# Homo sapiens IGLV3-1 – Immunoglobulin lambda variable 3-1

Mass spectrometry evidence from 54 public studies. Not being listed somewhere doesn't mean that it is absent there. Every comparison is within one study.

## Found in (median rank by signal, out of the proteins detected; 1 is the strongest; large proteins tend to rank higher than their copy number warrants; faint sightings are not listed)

* follicular fluid — rank 94 of 980 (1 study)
* blood plasma — rank 210 of 400 (21 studies, middle half 160 to 240)
* blood serum — rank 220 of 430 (10 studies, middle half 210 to 250)
* surgical drain fluid — rank 550 of 1700 (1 study)
* saliva — rank 430 of 890 (2 studies, 400 to 460)
* gingiva — rank 570 of 1400 (1 study)
* drain fluid — rank 780 of 1500 (1 study)
* tear fluid — rank 1100 of 2100 (4 studies, 530 to 1600)
* myocardium — rank 2000 of 6000 (1 study)
* bronchoalveolar lavage fluid — rank 1100 of 1800 (1 study)
* aortic valve — rank 1800 of 3800 (1 study)
* colon mucosa — rank 2200 of 4900 (1 study)
* melanoma — rank 4200 of 7300 (1 study)
* head and neck squamous cell carcinoma tumor — rank 5800 of 9200 (1 study)
* colorectal tumor — rank 6300 of 10000 (1 study)

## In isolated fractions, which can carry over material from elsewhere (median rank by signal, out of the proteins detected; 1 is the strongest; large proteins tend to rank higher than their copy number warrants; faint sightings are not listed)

* platelets, secretome — rank 310 of 1900 (1 study)
* blood plasma, depleted of abundant proteins — rank 910 of 3500 (2 studies, 600 to 1200)

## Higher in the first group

* term vs second trimester gestation — extracellular vesicles isolated from human amniotic fluid — 3.6× (n=6)
* CKD stage 5 vs CKD stage 1 — urine of adult people — 2.9× (n=9)
* reconditioning with whole blood vs decellularized — tissue-engineered human veins — 7.5× (n=15)

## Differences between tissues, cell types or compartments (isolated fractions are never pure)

* extracellular vesicles vs neat plasma — Homo sapiens blood plasma — quantified only in plasma EVs (n=2, technical repeats)